Bos taurus THYN1 (Thymocyte nuclear protein 1) [Q0VC96]

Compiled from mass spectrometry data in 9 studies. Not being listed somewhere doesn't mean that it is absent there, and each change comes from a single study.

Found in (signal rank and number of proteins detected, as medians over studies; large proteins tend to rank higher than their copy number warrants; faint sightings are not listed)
- submandibular gland; no. 880 of 3100 (1 study)
- testis; no. 1100 of 4400 (1 study)
- arcuate nucleus; no. 1200 of 4300 (1 study)
- anterior pituitary; no. 1300 of 3800 (1 study)
- kidney; no. 1900 of 5200 (1 study)
- MDBK cells; no. 1500 of 3100 (1 study)
- MDBK cells (Bos taurus with Caprine alphaherpesvirus 1); no. 1500 of 3100 (1 study)
- cumulus cells; no. 1300 of 2100 (1 study)
- granulosa cells; no. 2300 of 4100 (1 study)
- myoblasts; no. 3200 of 4800 (1 study)

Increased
- primary bovine myoblast lines derived from skeletal muscle and expanded in culture | conventional differentiation medium vs undifferentiated myoblasts in myoblast medium | 1.4-fold (n=2)